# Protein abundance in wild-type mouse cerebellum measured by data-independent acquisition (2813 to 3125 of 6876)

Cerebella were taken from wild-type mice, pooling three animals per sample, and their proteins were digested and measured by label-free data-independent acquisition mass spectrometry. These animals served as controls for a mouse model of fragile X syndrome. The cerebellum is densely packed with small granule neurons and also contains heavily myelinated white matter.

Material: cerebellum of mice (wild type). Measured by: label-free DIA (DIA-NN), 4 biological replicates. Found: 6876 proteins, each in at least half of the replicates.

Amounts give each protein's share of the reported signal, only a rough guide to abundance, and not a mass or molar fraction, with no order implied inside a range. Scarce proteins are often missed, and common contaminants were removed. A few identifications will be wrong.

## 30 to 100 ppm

| Symbol | Description |
| --- | --- |
| Abhd14b | Putative protein-lysine deacylase ABHD14B |
| Acads | Short-chain specific acyl-CoA dehydrogenase, mitochondrial |
| Actl6b | Actin-like protein 6B |
| Adarb1 | Double-stranded RNA-specific editase 1 |
| Adprs | ADP-ribosylhydrolase ARH3 |
| Agap2 | Arf-GAP with GTPase, ANK repeat and PH domain-containing protein 2 |
| Agfg2 | Arf-GAP domain and FG repeat-containing protein 2 |
| Ahnak2 | AHNAK nucleoprotein 2 |
| Ankfy1 | Rabankyrin-5 |
| Aqr | RNA helicase aquarius |
| Arfip1 | Arfaptin-1 |
| Arhgap44 | Rho GTPase-activating protein 44 |
| Arhgef2 | Rho guanine nucleotide exchange factor 2 |
| Arih1 | E3 ubiquitin-protein ligase ARIH1 |
| Ark2n | Protein ARK2N |
| Arpp21 | cAMP-regulated phosphoprotein 21 |
| Ass1 | Argininosuccinate synthase |
| Atrx | Transcriptional regulator ATRX |
| Bcap29 | B-cell receptor-associated protein 29 |
| Bcat2 | Branched-chain-amino-acid aminotransferase, mitochondrial |
| Btbd8 | BTB/POZ domain-containing protein 8 |
| Btf3 | Transcription factor BTF3 |
| Capn1 | Calpain-1 catalytic subunit |
| Carmil1 | F-actin-uncapping protein LRRC16A |
| Ccdc124 | Coiled-coil domain-containing protein 124 |
| Ccdc6 | Coiled-coil domain-containing protein 6 |
| Cdk16 | Cyclin-dependent kinase 16 |
| Chgb | Secretogranin-1 |
| Chid1 | Chitinase domain-containing protein 1 |
| Chmp1b1/Chmp1b2 | Charged multivesicular body protein 1B1 |
| Chpt1 | Cholinephosphotransferase 1 |
| Col18a1 | Collagen alpha-1(XVIII) chain |
| Commd2 | COMM domain-containing protein 2 |
| Cpne2 | Copine-2 |
| Csad | Cysteine sulfinic acid decarboxylase |
| Cspg5 | Chondroitin sulfate proteoglycan 5 |
| Cul4b | Cullin-4B |
| Cwc15 | Spliceosome-associated protein CWC15 homolog |
| Cyb5r1 | NADH-cytochrome b5 reductase 1 |
| Dcaf7 | DDB1- and CUL4-associated factor 7 |
| Dcaf8 | DDB1- and CUL4-associated factor 8 |
| Dctn5 | Dynactin subunit 5 |
| Ddi2 | Protein DDI1 homolog 2 |
| Dgke | Diacylglycerol kinase epsilon |
| Dhx35 | RNA helicase |
| Dmac2l | ATP synthase subunit s, mitochondrial |
| Dnaja3 | DnaJ homolog subfamily A member 3, mitochondrial |
| Dnajc7 | DnaJ homolog subfamily C member 7 |
| Dnajc9 | DnaJ homolog subfamily C member 9 |
| Dock4 | Dedicator of cytokinesis protein 4 |
| Dus3l | tRNA-dihydrouridine(47) synthase [NAD(P)(+)]-like |
| Efl1 | Elongation factor-like GTPase 1 |
| Efr3b | Protein EFR3 homolog B |
| Erlec1 | Endoplasmic reticulum lectin 1 |
| Fahd1 | Oxaloacetate tautomerase FAHD1, mitochondrial |
| Fibp | Acidic fibroblast growth factor intracellular-binding protein |
| Flywch1 | FLYWCH-type zinc finger-containing protein 1 |
| Foxk2 | Forkhead box protein K2 |
| Fry | Protein furry homolog |
| Fxr1 | RNA-binding protein FXR1 |
| Fxyd6 | FXYD domain-containing ion transport regulator 6 |
| Fyttd1 | UAP56-interacting factor |
| Gatad2b | Transcriptional repressor p66-beta |
| Glce | D-glucuronyl C5-epimerase |
| Hcn1 | Potassium/sodium hyperpolarization-activated cyclic nucleotide-gated channel 1 |
| Hhatl | Protein-cysteine N-palmitoyltransferase HHAT-like protein |
| Hikeshi | Protein Hikeshi |
| Hm13 | Signal peptide peptidase |
| Hmbs | Porphobilinogen deaminase |
| Hsd17b11 | Estradiol 17-beta-dehydrogenase 11 |
| Htra2 | Serine protease HTRA2, mitochondrial |
| Iglon5 | IgLON family member 5 |
| Ilvbl | 2-hydroxyacyl-CoA lyase 2 |
| Itgav | Integrin alpha-V |
| Jam2 | Junctional adhesion molecule B |
| Kit | Mast/stem cell growth factor receptor Kit |
| Lamc1 | Laminin subunit gamma-1 |
| Lrrc40 | Leucine-rich repeat-containing protein 40 |
| Lrrc8a | Volume-regulated anion channel subunit LRRC8A |
| Lyplal1 | Lysophospholipase-like protein 1 |
| Mark2 | Serine/threonine-protein kinase MARK2 |
| Mink1 | Misshapen-like kinase 1 |
| Mrpl15 | Large ribosomal subunit protein uL15m |
| Mrpl3 | Large ribosomal subunit protein uL3m |
| Mrpl50 | Large ribosomal subunit protein mL50 |
| Mrps34 | Small ribosomal subunit protein mS34 |
| Mta1 | Metastasis-associated protein MTA1 |
| Mtor | Serine/threonine-protein kinase mTOR |
| Mtrex | Exosome RNA helicase MTR4 |
| Nasp | Nuclear autoantigenic sperm protein |
| Nf1 | Neurofibromin |
| Nisch | Nischarin |
| Nosip | Nitric oxide synthase-interacting protein |
| Npl | N-acetylneuraminate lyase |
| Nptxr | Neuronal pentraxin receptor |
| Nrdc | Nardilysin |
| Nt5c1a | Cytosolic 5'-nucleotidase 1A |
| Nup35 | Nucleoporin NUP35 |
| Nxf1 | Nuclear RNA export factor 1 |
| Ociad2 | OCIA domain-containing protein 2 |
| Pabpc4 | Polyadenylate-binding protein |
| Pcif1 | mRNA (2'-O-methyladenosine-N(6)-)-methyltransferase |
| Pex5 | Peroxisomal targeting signal 1 receptor |
| Pex5l | PEX5-related protein |
| Pgbd5 | PiggyBac transposable element-derived protein 5 |
| Pgm3 | Phosphoacetylglucosamine mutase |
| Phka2 | Phosphorylase b kinase regulatory subunit alpha, liver isoform |
| Pip4p1 | Type 1 phosphatidylinositol 4,5-bisphosphate 4-phosphatase |
| Plrg1 | Pleiotropic regulator 1 |
| Pnma8b | PNMA family member 8B |
| Poglut1 | Protein O-glucosyltransferase 1 |
| Polr2b | DNA-directed RNA polymerase II subunit RPB2 |
| Ppm1g | Protein phosphatase 1G |
| Prex2 | Phosphatidylinositol 3,4,5-trisphosphate-dependent Rac exchanger 2 protein |
| Prpsap1 | Phosphoribosyl pyrophosphate synthase-associated protein 1 |
| Psme2 | Proteasome activator complex subunit 2 |
| Psmg1 | Proteasome assembly chaperone 1 |
| Ptpn23 | Tyrosine-protein phosphatase non-receptor type 23 |
| Ptprd | Receptor-type tyrosine-protein phosphatase delta |
| Q91WE4 | UPF0729 protein C18orf32 homolog |
| QNG1 | Queuosine 5'-phosphate N-glycosylase/hydrolase |
| Rabgap1 | Rab GTPase-activating protein 1 |
| Rbbp7 | Histone-binding protein RBBP7 |
| Rcn2 | Reticulocalbin-2 |
| Retreg3 | Reticulophagy regulator 3 |
| Ric8a | Chaperone Ric-8A |
| Rnf126 | E3 ubiquitin-protein ligase RNF126 |
| Rnf214 | RING finger protein 214 |
| RO60 | RNA-binding protein Ro60 |
| Rraga | Ras-related GTP-binding protein A |
| Rsl1d1 | Ribosomal L1 domain-containing protein 1 |
| Rwdd1 | RWD domain-containing protein 1 |
| S100a16 | Protein S100-A16 |
| Sardh | Sarcosine dehydrogenase, mitochondrial |
| Scyl2 | SCY1-like protein 2 |
| Sec11a | Signal peptidase complex catalytic subunit SEC11A |
| Sec61a1/Sec61a2 | Protein transport protein Sec61 subunit alpha isoform 1 |
| Sec63 | Translocation protein SEC63 homolog |
| Sema7a | Semaphorin-7A |
| Setd3 | Actin-histidine N-methyltransferase |
| Slc25a10 | Mitochondrial dicarboxylate carrier |
| Slc25a18 | Mitochondrial glutamate carrier 2 |
| Slc2a13 | Proton myo-inositol cotransporter |
| Slc9a1 | Sodium/hydrogen exchanger 1 |
| Smad4 | Mothers against decapentaplegic homolog 4 |
| Smim26 | Gene model 561, (NCBI) |
| Snx15 | Sorting nexin-15 |
| Snx18 | Sorting nexin-18 |
| Specc1 | Cytospin-B |
| Speg | Striated muscle-specific serine/threonine-protein kinase |
| Ssr4 | Translocon-associated protein subunit delta |
| Ssrp1 | FACT complex subunit SSRP1 |
| Stmn3 | Stathmin-3 |
| Stx6 | Syntaxin-6 |
| Supt4h1a/Supt4h1b | Transcription elongation factor SPT4-A |
| Supv3l1 | ATP-dependent RNA helicase SUPV3L1, mitochondrial |
| Surf1 | Surfeit locus protein 1 |
| Tars2 | Threonine--tRNA ligase, mitochondrial |
| Tars3 | Threonine--tRNA ligase 2, cytoplasmic |
| Tbcc | Tubulin-specific chaperone C |
| Tdrkh | Tudor and KH domain-containing protein |
| Them6 | Protein THEM6 |
| Thoc2 | THO complex subunit 2 |
| Tiam1 | Rho guanine nucleotide exchange factor TIAM1 |
| Timm23 | Mitochondrial import inner membrane translocase subunit Tim23 |
| Tmco1 | Calcium load-activated calcium channel |
| Tnpo2 | Transportin-2 |
| Tprg1l | Tumor protein p63-regulated gene 1-like protein |
| Trappc1 | Trafficking protein particle complex subunit 1 |
| Tsr2 | Pre-rRNA-processing protein TSR2 homolog |
| Tubgcp2 | Gamma-tubulin complex component 2 |
| Uba6 | Ubiquitin-like modifier-activating enzyme 6 |
| Ubash3b | Ubiquitin-associated and SH3 domain-containing protein B |
| Ube2r2 | Ubiquitin-conjugating enzyme E2 R2 |
| Ubxn4 | UBX domain-containing protein 4 |
| Urod | Uroporphyrinogen decarboxylase |
| Usp10 | Ubiquitin carboxyl-terminal hydrolase 10 |
| Vipas39 | Spermatogenesis-defective protein 39 homolog |
| Vps13c | Intermembrane lipid transfer protein VPS13C |
| Wdr11 | WD repeat-containing protein 11 |
| Wdr26 | WD repeat-containing protein 26 |
| Wfs1 | Wolframin |
| Wwox | WW domain-containing oxidoreductase |
| Ybx3 | Y-box-binding protein 3 |
| Zbtb18 | Zinc finger and BTB domain-containing protein 18 |
| Zbtb7a | Zinc finger and BTB domain-containing protein 7A |
| Zc3h11a | Zinc finger CCCH domain-containing protein 11A |
| Zc3h18 | Zinc finger CCCH domain-containing protein 18 |
| Zmat2 | Zinc finger matrin-type protein 2 |
| Znf326 | DBIRD complex subunit ZNF326 |

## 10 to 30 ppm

| Symbol | Protein name |
| --- | --- |
| Abcb1a | ATP-dependent translocase ABCB1 |
| Agap1 | Arf-GAP with GTPase, ANK repeat and PH domain-containing protein 1 |
| Ago1 | Protein argonaute-1 |
| Aifm3 | Apoptosis-inducing factor 3 |
| Aldh1l2 | Mitochondrial 10-formyltetrahydrofolate dehydrogenase |
| Ankrd29 | Ankyrin repeat domain 29 |
| Bacc1 | BPTF-associated chromatin complex component 1 |
| Bcl2l1 | Bcl-2-like protein 1 |
| Cadm1 | Cell adhesion molecule 1 |
| Camsap3 | Calmodulin-regulated spectrin-associated protein 3 |
| Cc2d1a | Coiled-coil and C2 domain-containing protein 1A |
| Ccdc50 | Coiled-coil domain-containing protein 50 |
| Ccdc88a | Girdin |
| Ccdc9 | Coiled-coil domain-containing protein 9 |
| Cdc37l1 | Hsp90 co-chaperone Cdc37-like 1 |
| Cdk11b | Cyclin-dependent kinase 11B |
| Cdkn2aip | CDKN2A-interacting protein |
| Chmp7 | Charged multivesicular body protein 7 |
| Cnot10 | CCR4-NOT transcription complex subunit 10 |
| Cops7b | COP9 signalosome complex subunit 7b |
| Cpsf1 | Cleavage and polyadenylation specificity factor subunit 1 |
| Cpt1c | Palmitoyl thioesterase CPT1C |
| Csk | Tyrosine-protein kinase CSK |
| Dab2ip | Disabled homolog 2-interacting protein |
| Diaph1 | Protein diaphanous homolog 1 |
| Dnaja4 | DnaJ homolog subfamily A member 4 |
| Dnajb5 | DnaJ homolog subfamily B member 5 |
| Dock1 | Dedicator of cytokinesis protein 1 |
| Elac2 | Zinc phosphodiesterase ELAC protein 2 |
| Elp2 | Elongator complex protein 2 |
| Ephb2 | Ephrin type-B receptor 2 |
| Esyt1 | Extended synaptotagmin-1 |
| Eva1a | Protein eva-1 homolog A |
| Faf1 | FAS-associated factor 1 |
| Fdxr | NADPH:adrenodoxin oxidoreductase, mitochondrial |
| Fen1 | Flap endonuclease 1 |
| Flad1 | FAD synthase |
| Fxr2 | RNA-binding protein FXR2 |
| Galk1 | Galactokinase |
| Gcdh | Glutaryl-CoA dehydrogenase, mitochondrial |
| Get4 | Golgi to ER traffic protein 4 homolog |
| Gmpr | GMP reductase 1 |
| Gmpr2 | GMP reductase 2 |
| Gucy1b1 | Guanylate cyclase soluble subunit beta-1 |
| Hdac6 | Protein deacetylase HDAC6 |
| Hspa12b | Heat shock 70 kDa protein 12B |
| Ipcef1 | Interactor protein for cytohesin exchange factors 1 |
| Itpk1 | Inositol-tetrakisphosphate 1-kinase |
| Jup | Junction plakoglobin |
| Kcna2 | Potassium voltage-gated channel subfamily A member 2 |
| Kcnj6 | G protein-activated inward rectifier potassium channel 2 |
| Lars2 | Probable leucine--tRNA ligase, mitochondrial |
| Limch1 | LIM and calponin homology domains-containing protein 1 |
| Mark1 | Serine/threonine-protein kinase MARK1 |
| Mark3 | MAP/microtubule affinity-regulating kinase 3 |
| Mbd3 | Methyl-CpG-binding domain protein 3 |
| Mia3 | Transport and Golgi organization protein 1 homolog |
| Mmgt1 | ER membrane protein complex subunit 5 |
| Mrpl17 | Large ribosomal subunit protein bL17m |
| Mrpl37 | Large ribosomal subunit protein mL37 |
| Mrpl4 | Large ribosomal subunit protein uL4m |
| Mrrf | Ribosome-recycling factor, mitochondrial |
| Myadm | Myeloid-associated differentiation marker |
| Nbdy | Negative regulator of P-body association |
| Neb | Nebulin |
| Nhsl2 | NHS-like protein 2 |
| Npepl1 | Probable aminopeptidase NPEPL1 |
| Nt5m | 5'(3')-deoxyribonucleotidase, mitochondrial |
| Nup155 | Nuclear pore complex protein Nup155 |
| Osbpl9 | Oxysterol-binding protein-related protein 9 |
| Osgep | tRNA N6-adenosine threonylcarbamoyltransferase |
| P10404 | MLV-related proviral Env polyprotein |
| Pacs2 | Phosphofurin acidic cluster sorting protein 2 |
| Pank4 | 4'-phosphopantetheine phosphatase |
| Parp1 | Poly [ADP-ribose] polymerase 1 |
| Pggt1b | Geranylgeranyl transferase type-1 subunit beta |
| Phkb | Phosphorylase b kinase regulatory subunit beta |
| Plin3 | Perilipin-3 |
| Plppr3 | Phospholipid phosphatase-related protein type 3 |
| Pltp | Phospholipid transfer protein |
| Polb | DNA polymerase beta |
| Ppp1r14a | Protein phosphatase 1 regulatory subunit 14A |
| Prkg1 | cGMP-dependent protein kinase 1 |
| Prp4k | Serine/threonine-protein kinase PRP4 homolog |
| Prpf40a | Pre-mRNA-processing factor 40 homolog A |
| Ptbp3 | Polypyrimidine tract-binding protein 3 |
| Ptprs | Receptor-type tyrosine-protein phosphatase S |
| Q9CWU4 | UPF0690 protein C1orf52 homolog |
| Ranbp2 | E3 SUMO-protein ligase RanBP2 |
| Rbm15b | Putative RNA-binding protein 15B |
| Rnf40 | E3 ubiquitin-protein ligase BRE1B |
| Scn1b | Sodium channel regulatory subunit beta-1 |
| Scrg1 | Scrapie-responsive protein 1 |
| Scrn3 | Secernin-3 |
| Sec16a | Protein transport protein Sec16A |
| Sez6l | Seizure 6-like protein |
| Sh3kbp1 | SH3 domain-containing kinase-binding protein 1 |
| Sorbs2 | Sorbin and SH3 domain-containing protein 2 |
| Sorl1 | Sortilin-related receptor |
| Spag9 | C-Jun-amino-terminal kinase-interacting protein 4 |
| Spire1 | Protein spire homolog 1 |
| Ssbp3 | Single-stranded DNA-binding protein 3 |
| Strbp | Spermatid perinuclear RNA-binding protein |
| Stx8 | Syntaxin-8 |
| Supt5h | Transcription elongation factor SPT5 |
| Synrg | Synergin gamma |
| Tacc1 | Transforming acidic coiled-coil-containing protein 1 |
| Tbc1d23 | TBC1 domain family member 23 |
| Tbc1d4 | TBC1 domain family member 4 |
| Tfip11 | Tuftelin-interacting protein 11 |
| Thoc1 | THO complex subunit 1 |
| Thoc3 | THO complex subunit 3 |
| Tigar | Fructose-2,6-bisphosphatase TIGAR |
| Timm29 | Mitochondrial import inner membrane translocase subunit Tim29 |
| Txnrd2 | Thioredoxin reductase 2, mitochondrial |
| Ubqln1 | Ubiquilin-1 |
| Uros | Uroporphyrinogen-III synthase |
| Usp4 | Ubiquitin carboxyl-terminal hydrolase 4 |
| Vamp1 | Vesicle-associated membrane protein 1 |
| Vps33a | Vacuolar protein sorting-associated protein 33A |
| Wrnip1 | ATPase WRNIP1 |
| Zc3h4 | Zinc finger CCCH domain-containing protein 4 |
| Zic2 | Zinc finger protein ZIC 2 |